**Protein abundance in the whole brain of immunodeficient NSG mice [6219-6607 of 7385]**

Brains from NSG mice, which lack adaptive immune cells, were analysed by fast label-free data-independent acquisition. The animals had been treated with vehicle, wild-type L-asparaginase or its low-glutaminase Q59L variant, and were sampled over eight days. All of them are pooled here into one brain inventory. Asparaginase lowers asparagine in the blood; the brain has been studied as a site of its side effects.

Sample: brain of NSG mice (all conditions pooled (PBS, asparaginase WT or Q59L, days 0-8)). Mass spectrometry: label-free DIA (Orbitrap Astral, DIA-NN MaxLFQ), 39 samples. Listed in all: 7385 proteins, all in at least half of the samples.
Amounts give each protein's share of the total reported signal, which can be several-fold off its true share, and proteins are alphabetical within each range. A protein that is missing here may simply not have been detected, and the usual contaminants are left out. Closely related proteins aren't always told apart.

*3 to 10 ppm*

| symbol | protein name |
| --- | --- |
| Abcb6 | ATP-binding cassette sub-family B member 6 |
| Abcc1 | Multidrug resistance-associated protein 1 |
| Abhd13 | Protein ABHD13 |
| Abhd5 | 1-acylglycerol-3-phosphate O-acyltransferase ABHD5 |
| Adam9 | Disintegrin and metalloproteinase domain-containing protein 9 |
| Adgre5 | Adhesion G protein-coupled receptor E5 |
| Afap1 | Actin filament-associated protein 1 |
| Ahctf1 | Protein ELYS |
| Ajap1 | Adherens junction-associated protein 1 |
| Akap11 | A kinase anchor protein 11 |
| Aktip | AKT-interacting protein |
| Alg3 | Dol-P-Man:Man(5)GlcNAc(2)-PP-Dol alpha-1,3-mannosyltransferase |
| Ankrd27 | Ankyrin repeat domain-containing protein 27 |
| Ankrd49 | Ankyrin repeat domain-containing protein 49 |
| Ap5b1 | AP-5 complex subunit beta-1 |
| Apbb2 | Amyloid beta precursor protein binding family B member 2 |
| Apc2 | Adenomatous polyposis coli protein 2 |
| Apoc3 | Apolipoprotein C-III |
| Arhgef25 | Rho guanine nucleotide exchange factor 25 |
| Arhgef33 | Rho guanine nucleotide exchange factor 33 |
| Armcx2 | Armadillo repeat-containing X-linked protein 2 |
| Arrdc1 | Arrestin domain-containing protein 1 |
| Ascc2 | Activating signal cointegrator 1 complex subunit 2 |
| Atrnl1 | Attractin-like protein 1 |
| B1ARW8 | Uncharacterized protein C1orf122 homolog |
| Bak1 | Bcl-2 homologous antagonist/killer |
| Bbs7 | BBSome complex member BBS7 |
| Bcl2 | Apoptosis regulator Bcl-2 |
| Bptf | Bromodomain PHD finger transcription factor |
| Btd | Biotinidase |
| Bysl | Bystin |
| C4bpa | C4b-binding protein |
| C8b | Complement component C8 beta chain |
| Carnmt1 | Carnosine N-methyltransferase |
| Ccdc85a | Coiled-coil domain-containing protein 85A |
| Cdh7 | Cadherin-7 |
| Cgn | Cingulin |
| Chd1 | Chromodomain-helicase-DNA-binding protein 1 |
| Chka | Choline kinase alpha |
| Chml | Rab proteins geranylgeranyltransferase component A 2 |
| Chn2 | Beta-chimaerin |
| Clptm1l | Lipid scramblase CLPTM1L |
| Cnot6l | CCR4-NOT transcription complex subunit 6-like |
| Cog8 | Conserved oligomeric Golgi complex subunit 8 |
| Coil | Coilin |
| Col4a5 |  |
| Cox16 | Cytochrome c oxidase assembly protein COX16 homolog, mitochondrial |
| Crbn | Protein cereblon |
| Csf1r | Macrophage colony-stimulating factor 1 receptor |
| Csrp2 | Cysteine and glycine-rich protein 2 |
| Ctso | Cathepsin O |
| Cwc27 | Spliceosome-associated protein CWC27 homolog |
| Cyp4f17 | Cytochrome P450, family 4, subfamily f, polypeptide 17 |
| Dapk2 | Death-associated protein kinase 2 |
| Dcaf1 | DDB1- and CUL4-associated factor 1 |
| Dcx | Neuronal migration protein doublecortin |
| Ddx20 | Probable ATP-dependent RNA helicase DDX20 |
| Ddx41 | Probable ATP-dependent RNA helicase DDX41 |
| Ddx47 | Probable ATP-dependent RNA helicase DDX47 |
| Dennd4a | DENN domain containing 4A |
| Dgat1 | Diacylglycerol O-acyltransferase 1 |
| Dhx35 | Probable ATP-dependent RNA helicase DHX35 |
| Dhx8 | ATP-dependent RNA helicase DHX8 |
| Dipk2a | Divergent protein kinase domain 2A |
| Dnajc1 | DnaJ homolog subfamily C member 1 |
| Dnajc17 | DnaJ homolog subfamily C member 17 |
| Dnase2 | Deoxyribonuclease-2-alpha |
| Dop1a | Protein DOP1A |
| Dpyd | Dihydropyrimidine dehydrogenase [NADP(+)] |
| Dtnb | Dystrobrevin beta |
| Dvl2 | Segment polarity protein dishevelled homolog DVL-2 |
| Dync2i2 | Cytoplasmic dynein 2 intermediate chain 2 |
| Ebna1bp2 | Probable rRNA-processing protein EBP2 |
| Ebp | 3-beta-hydroxysteroid-Delta(8),Delta(7)-isomerase |
| Edem3 | ER degradation-enhancing alpha-mannosidase-like protein 3 |
| Edil3 | EGF-like repeat and discoidin I-like domain-containing protein 3 |
| Ednrb | Endothelin receptor type B |
| Eeig1 | Early estrogen-induced gene 1 protein |
| Eif1ad | Probable RNA-binding protein EIF1AD |
| Eif2ak2 | Interferon-induced, double-stranded RNA-activated protein kinase |
| Elp6 | Elongator complex protein 6 |
| Emg1 | Ribosomal RNA small subunit methyltransferase NEP1 |
| Entpd6 | Ectonucleoside triphosphate diphosphohydrolase 6 |
| Eral1 | GTPase Era, mitochondrial |
| Ess2 | Splicing factor ESS-2 homolog |
| Exosc4 | Exosome complex component RRP41 |
| Extl3 | Exostosin-like 3 |
| Fam114a1 | Protein Noxp20 |
| Fastkd2 | FAST kinase domain-containing protein 2, mitochondrial |
| Fat2 | Protocadherin Fat 2 |
| Fbxo31 | F-box only protein 31 |
| Fbxo45 | F-box/SPRY domain-containing protein 1 |
| Fdft1 | Squalene synthase |
| Fem1b | Protein fem-1 homolog B |
| Fgd1 | FYVE, RhoGEF and PH domain-containing protein 1 |
| Fhip1b | FHF complex subunit HOOK-interacting protein 1B |
| Fhod1 | FH1/FH2 domain-containing protein 1 |
| Flt1 | Vascular endothelial growth factor receptor 1 |
| Fmnl3 | Formin-like protein 3 |
| Fmo5 | Flavin-containing monooxygenase 5 |
| Fndc3a | Fibronectin type-III domain-containing protein 3A |
| Foxk2 | Forkhead box protein K2 |
| Frmd6 | FERM domain-containing protein 6 |
| Frmpd4 | FERM and PDZ domain-containing protein 4 |
| Fut11 | GDP-fucose protein O-fucosyltransferase 4 |
| Gabra5 | Gamma-aminobutyric acid receptor subunit alpha-5 |
| Galt | Galactose-1-phosphate uridylyltransferase |
| Gbp2 | Guanylate-binding protein 2 |
| Gdpd2 | Glycerophosphoinositol inositolphosphodiesterase GDPD2 |
| Gemin6 | Gem-associated protein 6 |
| Ggps1 | Geranylgeranyl pyrophosphate synthase |
| Glra1 | Glycine receptor subunit alpha-1 |
| Gnl3 | Guanine nucleotide-binding protein-like 3 |
| Golm2 | Protein GOLM2 |
| Gorasp1 | Golgi reassembly-stacking protein 1 |
| Gpr26 | G-protein coupled receptor 26 |
| Grik5 | Glutamate receptor ionotropic, kainate 5 |
| Grin3a | Glutamate receptor ionotropic, NMDA 3A |
| Grip2 | Glutamate receptor interacting protein 2 |
| Gtf2e1 | General transcription factor IIE subunit 1 |
| H2ac20/Hist2h2aa1 | Histone H2A type 2-C |
| H6pd | GDH/6PGL endoplasmic bifunctional protein |
| Hacl1 | 2-hydroxyacyl-CoA lyase 1 |
| Hcls1 | Hematopoietic lineage cell-specific protein |
| Hebp2 | Heme-binding protein 2 |
| Herc3 | Hect domain and RLD 3 |
| Hgsnat | Heparan-alpha-glucosaminide N-acetyltransferase |
| Hmbs | Porphobilinogen deaminase |
| Hmox1 | Heme oxygenase 1 |
| Hpf1 | Histone PARylation factor 1 |
| Ifit3 | Interferon-induced protein with tetratricopeptide repeats 3 |
| Ift172 | Intraflagellar transport protein 172 homolog |
| Ift27 | Intraflagellar transport protein 27 homolog |
| Ift46 | Intraflagellar transport protein 46 homolog |
| Ift70a2 | Intraflagellar transport protein 70A2 |
| Igdcc4 | Immunoglobulin superfamily DCC subclass member 4 |
| Inpp5e | Phosphatidylinositol polyphosphate 5-phosphatase type IV |
| Insyn2a | Inhibitory synaptic factor 2A |
| Ints10 | Integrator complex subunit 10 |
| IntS13 | Integrator complex subunit 13 |
| Ints4 | Integrator complex subunit 4 |
| Ints7 | Integrator complex subunit 7 |
| Ipo8 | Importin-8 |
| Irak1 | Interleukin-1 receptor-associated kinase 1 |
| Irx1 | Iroquois-class homeodomain protein IRX-1 |
| Itgb3 | Integrin beta-3 |
| Itgb5 | Integrin beta-5 |
| Itpr3 | Inositol 1,4,5-trisphosphate-gated calcium channel ITPR3 |
| Itprid2 | Protein ITPRID2 |
| Jak2 | Tyrosine-protein kinase JAK2 |
| Jmjd8 | JmjC domain-containing protein 8 |
| Kcnh7 | Voltage-gated inwardly rectifying potassium channel KCNH7 |
| Kcnip3 | Calsenilin |
| Kcnj6 | G protein-activated inward rectifier potassium channel 2 |
| Kcnq3 | Potassium voltage-gated channel subfamily KQT member 3 |
| Kcnt2 | Potassium channel subfamily T member 2 |
| Kct2 | Keratinocyte-associated transmembrane protein 2 |
| Kctd12b | Potassium channel tetramerisation domain containing 12b |
| Kctd21 | BTB/POZ domain-containing protein KCTD21 |
| Kctd3 | BTB/POZ domain-containing protein KCTD3 |
| Kctd6 | BTB/POZ domain-containing protein KCTD6 |
| Kdm2a | Lysine-specific demethylase 2A |
| Kif13a | Kinesin-like protein KIF13A |
| Kif16b | Kinesin-like protein KIF16B |
| Kifc2 | Kinesin-like protein KIFC2 |
| Klhdc7a | Kelch domain-containing protein 7A |
| Klhl3 | Kelch-like protein 3 |
| Kpna1 | Importin subunit alpha-5 |
| Kptn | KICSTOR complex protein kaptin |
| Krr1 | KRR1 small subunit processome component homolog |
| Ldb1 | LIM domain-binding protein 1 |
| Lhpp | Phospholysine phosphohistidine inorganic pyrophosphate phosphatase |
| Lmbr1 | Limb region 1 protein |
| Lpcat2 | Lysophosphatidylcholine acyltransferase 2 |
| Lrch2 | Leucine-rich repeat and calponin homology domain-containing protein 2 |
| Lrch3 | DISP complex protein LRCH3 |
| Lrp11 | Low-density lipoprotein receptor-related protein 11 |
| Lrtm2 | Leucine-rich repeat and transmembrane domain-containing protein 2 |
| Lsg1 | Large subunit GTPase 1 homolog |
| Lsm11 | U7 snRNA-associated Sm-like protein LSm11 |
| Lsp1 | Lymphocyte-specific protein 1 |
| Lyar | Cell growth-regulating nucleolar protein |
| Lztr1 | Leucine-zipper-like transcriptional regulator 1 |
| Maco1 | Macoilin |
| Macrod2 | ADP-ribose glycohydrolase MACROD2 |
| Map2k5 | Dual specificity mitogen-activated protein kinase kinase 5 |
| Map3k20 | Mitogen-activated protein kinase kinase kinase 20 |
| Mapk8ip2 | C-Jun-amino-terminal kinase-interacting protein 2 |
| Mbnl2 | Muscleblind-like protein 2 |
| Meaf6 | Chromatin modification-related protein MEAF6 |
| Med10 | Mediator of RNA polymerase II transcription subunit 10 |
| Med15 | Mediator of RNA polymerase II transcription subunit 15 |
| Megf8 | Multiple epidermal growth factor-like domains protein 8 |
| Meis1 | Homeobox protein Meis1 |
| Mfsd10 | Major facilitator superfamily domain-containing protein 10 |
| Mfsd5 | Molybdate-anion transporter |
| Micall2 | MICAL-like protein 2 |
| Mon1b | Vacuolar fusion protein MON1 homolog B |
| Mospd2 | Motile sperm domain-containing protein 2 |
| Mphosph10 | U3 small nucleolar ribonucleoprotein protein MPP10 |
| Mpl | Thrombopoietin receptor |
| Mpp7 | MAGUK p55 subfamily member 7 |
| Mrpl30 | Large ribosomal subunit protein uL30m |
| Myo5b | Unconventional myosin-Vb |
| N4bp1 | NEDD4-binding protein 1 |
| Nacc2 | Nucleus accumbens-associated protein 2 |
| Nat9 | Alpha/beta-tubulin-N-acetyltransferase 9 |
| Ndc1 | Nucleoporin NDC1 |
| Nde1 | Nuclear distribution protein nudE homolog 1 |
| Nectin2 | Nectin-2 |
| Neurod2 | Neurogenic differentiation factor 2 |
| Nfat5 | Nuclear factor of activated T-cells 5 |
| Nfia | Nuclear factor 1 A-type |
| Ngrn | Neugrin |
| Nhlrc1 | E3 ubiquitin-protein ligase NHLRC1 |
| Niban1 | Protein Niban 1 |
| Nip7 | 60S ribosome subunit biogenesis protein NIP7 homolog |
| Nkrf | NF-kappa-B-repressing factor |
| Nle1 | Notchless protein homolog 1 |
| Nmnat2 | Nicotinamide/nicotinic acid mononucleotide adenylyltransferase 2 |
| Nmnat3 | Nicotinamide/nicotinic acid mononucleotide adenylyltransferase 3 |
| Noa1 | Nitric oxide-associated protein 1 |
| Nop16 | Nucleolar protein 16 |
| Nosip | Nitric oxide synthase-interacting protein |
| Nphp1 | Nephrocystin-1 |
| Npr1 | Atrial natriuretic peptide receptor 1 |
| Nptx2 | Neuronal pentraxin-2 |
| Nrf1 | Nuclear respiratory factor 1 |
| Nsun6 | tRNA (cytosine(72)-C(5))-methyltransferase NSUN6 |
| Nt5dc2 | 5'-nucleotidase domain containing 2 |
| Nub1 | NEDD8 ultimate buster 1 |
| Nxph3 | Neurexophilin-3 |
| Otub2 | Ubiquitin thioesterase OTUB2 |
| Ovca2 | Esterase OVCA2 |
| Pan3 | PAN2-PAN3 deadenylation complex subunit Pan3 |
| Parp3 | Protein mono-ADP-ribosyltransferase PARP3 |
| Parvb | Beta-parvin |
| Patl1 | Protein PAT1 homolog 1 |
| Pcdh8 | Protocadherin-8 |
| Pcdhac2 | Protocadherin alpha C2 |
| Pcf11 | Pre-mRNA cleavage complex 2 protein Pcf11 |
| Pde8a | High affinity cAMP-specific and IBMX-insensitive 3',5'-cyclic phosphodiesterase 8A |
| Pdf | Peptide deformylase, mitochondrial |
| Pex13 | Peroxisomal membrane protein PEX13 |
| Pfkfb4 | 6-phosphofructo-2-kinase/fructose-2,6-bisphosphatase 4 |
| Pgap4 | GPI-N-acetylgalactosamine transferase PGAP4 |
| Phip | PH-interacting protein |
| Phldb2 | Pleckstrin homology-like domain family B member 2 |
| Pigg | Phosphatidylinositol glycan anchor biosynthesis, class G |
| Plcd3 | 1-phosphatidylinositol 4,5-bisphosphate phosphodiesterase delta-3 |
| Plcg2 | 1-phosphatidylinositol 4,5-bisphosphate phosphodiesterase gamma-2 |
| Plekhg1 | Pleckstrin homology domain containing, family G (with RhoGef domain) member 1 |
| Plekhm2 | Pleckstrin homology domain-containing family M member 2 |
| Polr2g | DNA-directed RNA polymerase II subunit RPB7 |
| Polr3f | DNA-directed RNA polymerase III subunit RPC6 |
| Pon3 | Serum paraoxonase/lactonase 3 |
| Pop1 | Processing of 1, ribonuclease P/MRP family, (S. cerevisiae) |
| Ppcdc | Phosphopantothenoylcysteine decarboxylase |
| Ppp1r13l | RelA-associated inhibitor |
| Prag1 | Inactive tyrosine-protein kinase PRAG1 |
| Prickle1 | Prickle-like protein 1 |
| Prmt7 | Protein arginine N-methyltransferase 7 |
| Psmg4 | Proteasome assembly chaperone 4 |
| Ptbp3 | Polypyrimidine tract-binding protein 3 |
| Ptov1 | Prostate tumor-overexpressed gene 1 protein homolog |
| Ptpn12 | Tyrosine-protein phosphatase non-receptor type 12 |
| Pum3 | Pumilio homolog 3 |
| Pus7l | Pseudouridylate synthase PUS7L |
| Pxn | Paxillin |
| Q80X32 | UPF0461 protein C5orf24 homolog |
| Q922M7 | Ashwin |
| Qpct | Glutaminyl-peptide cyclotransferase |
| Qpctl | Glutaminyl-peptide cyclotransferase-like protein |
| Qsox1 | Sulfhydryl oxidase 1 |
| Rapgef3 | Rap guanine nucleotide exchange factor 3 |
| Rassf2 | Ras association domain-containing protein 2 |
| Rassf8 | Ras association domain-containing protein 8 |
| Rbm12b2 | RNA-binding protein 12B-B |
| Rbm15b | Putative RNA-binding protein 15B |
| Rbm28 | RNA-binding protein 28 |
| Rc3h1 | Roquin-1 |
| Rcan3 | Calcipressin-3 |
| Rerg | Ras-related and estrogen-regulated growth inhibitor |
| Rfc5 | Replication factor C subunit 5 |
| Rft1 | Man(5)GlcNAc(2)-PP-dolichol translocation protein RFT1 |
| Rgl2 | Ral guanine nucleotide dissociation stimulator-like 2 |
| Rgl3 | Ral guanine nucleotide dissociation stimulator-like 3 |
| Rgs9 | Regulator of G-protein signaling 9 |
| Rhbdf1 | Inactive rhomboid protein 1 |
| Rimkla | N-acetylaspartylglutamate synthase A |
| Riox1 | Ribosomal oxygenase 1 |
| Rnaset2a/Rnaset2b | Ribonuclease T2-A |
| Rnf112 | RING finger protein 112 |
| Rnf113a2 | Ring finger protein 113A2 |
| Rpf2 | Ribosome production factor 2 homolog |
| Rps6ka4 | Ribosomal protein S6 kinase alpha-4 |
| Rpusd3 | Mitochondrial mRNA pseudouridine synthase Rpusd3 |
| Rpusd4 | Pseudouridylate synthase RPUSD4, mitochondrial |
| Rrm1 | Ribonucleoside-diphosphate reductase large subunit |
| Rsf1 | Remodeling and spacing factor 1 |
| S1pr5 | Sphingosine 1-phosphate receptor 5 |
| Samd4a | Protein Smaug homolog 1 |
| Sap18 | Histone deacetylase complex subunit SAP18 |
| Saraf | Store-operated calcium entry-associated regulatory factor |
| Satb1 | DNA-binding protein SATB1 |
| Scap | Sterol regulatory element-binding protein cleavage-activating protein |
| Scaper | S phase cyclin A-associated protein in the ER |
| Sdhaf1 | Succinate dehydrogenase assembly factor 1, mitochondrial |
| Secisbp2l | Selenocysteine insertion sequence-binding protein 2-like |
| Sema4g | Semaphorin-4G |
| Senp7 | Sentrin-specific protease 7 |
| Serhl | Serine hydrolase-like protein |
| Setd1a | Histone-lysine N-methyltransferase SETD1A |
| Sfswap | Splicing factor, suppressor of white-apricot homolog |
| Sgf29 | SAGA-associated factor 29 |
| Sh3rf1 | E3 ubiquitin-protein ligase SH3RF1 |
| Shb | SH2 domain-containing adapter protein B |
| Sigmar1 | Sigma non-opioid intracellular receptor 1 |
| Slc18a3 | Vesicular acetylcholine transporter |
| Slc22a6 | Solute carrier family 22 member 6 |
| Slc25a17 | Peroxisomal membrane protein PMP34 |
| Slc25a32 | Solute carrier family 25 member 32 |
| Slc26a6 | Solute carrier family 26 member 6 |
| Slc30a6 | Zinc transporter 6 |
| Slc35e1 | Solute carrier family 35 member E1 |
| Slc38a10 | Solute carrier family 38 member 10 |
| Slc38a7 | Sodium-coupled neutral amino acid transporter 7 |
| Smg8 | Nonsense-mediated mRNA decay factor SMG8 |
| Smim12 | Small integral membrane protein 12 |
| Snrnp27 | U4/U6.U5 small nuclear ribonucleoprotein 27 kDa protein |
| Sowahb | Ankyrin repeat domain-containing protein SOWAHB |
| Sp100 | Nuclear autoantigen Sp-100 |
| Spen | Msx2-interacting protein |
| Spg11 | Spatacsin |
| Spred2 | Sprouty-related, EVH1 domain-containing protein 2 |
| Srcap | Snf2-related CREBBP activator protein |
| Sytl4 | Synaptotagmin-like protein 4 |
| Szrd1 | SUZ RNA-binding domain-containing |
| Taf11 | Transcription initiation factor TFIID subunit 11 |
| Tax1bp3 | Tax1-binding protein 3 |
| Tceal3 | Transcription elongation factor A protein-like 3 |
| Telo2 | Telomere length regulation protein TEL2 homolog |
| Tesk2 | Dual specificity testis-specific protein kinase 2 |
| Thada | tRNA (32-2'-O)-methyltransferase regulator THADA |
| Thap11 | THAP domain-containing protein 11 |
| Tia1 | Cytotoxic granule associated RNA binding protein TIA1 |
| Timp3 | Metalloproteinase inhibitor 3 |
| Tm7sf2 | Delta(14)-sterol reductase TM7SF2 |
| Tm7sf3 | Transmembrane 7 superfamily member 3 |
| Tmem145 | Transmembrane protein 145 |
| Tmem165 | Putative divalent cation/proton antiporter TMEM165 |
| Tmem214 | Transmembrane protein 214 |
| Tmem68 | DGAT1/2-independent enzyme synthesizing storage lipids |
| Tnks | Poly [ADP-ribose] polymerase tankyrase-1 |
| Tnrc6a | Trinucleotide repeat-containing gene 6A protein |
| Tp53bp2 | Apoptosis-stimulating of p53 protein 2 |
| Trafd1 | TRAF-type zinc finger domain-containing protein 1 |
| Trim25 | E3 ubiquitin/ISG15 ligase TRIM25 |
| Trip6 | Thyroid receptor-interacting protein 6 |
| Tro | Melanoma-associated antigen D1 |
| Tspan7 | Tetraspanin-7 |
| Ttbk2 | Tau-tubulin kinase 2 |
| Tvp23b | Golgi apparatus membrane protein TVP23 homolog B |
| Tyw1 | S-adenosyl-L-methionine-dependent tRNA 4-demethylwyosine synthase TYW1 |
| Ubr7 | Putative E3 ubiquitin-protein ligase UBR7 |
| Ugdh | UDP-glucose 6-dehydrogenase |
| Ulk2 | Serine/threonine-protein kinase ULK2 |
| Unc119 | Protein unc-119 homolog A |
| Urb1 | Nucleolar pre-ribosomal-associated protein 1 |
| Uri1 | Unconventional prefoldin RPB5 interactor |
| Usp20 | Ubiquitin carboxyl-terminal hydrolase 20 |
| Vip | VIP peptides |
| Vrk3 | Serine/threonine-protein kinase VRK3 |
| Vstm2b | V-set and transmembrane domain-containing protein 2B |
| Wapl | Wings apart-like protein homolog |
| Wbp4 | WW domain-binding protein 4 |
| Wdr17 | WD repeat domain 17 |
| Wdr5 | WD repeat-containing protein 5 |
| Wdr59 | GATOR2 complex protein WDR59 |
| Wiz | Protein Wiz |
| Wls | Protein wntless homolog |
| Wsb2 | WD repeat and SOCS box-containing protein 2 |
| Xylb | Xylulose kinase |
| Zbtb7a | Zinc finger and BTB domain-containing protein 7A |
| Zcchc18 | Zinc finger CCHC domain-containing protein 18 |
| Zfp512b |  |
| Zhx2 | Zinc fingers and homeoboxes protein 2 |
| Zmat4 | Zinc finger matrin-type protein 4 |
| Znf148 | Zinc finger protein 148 |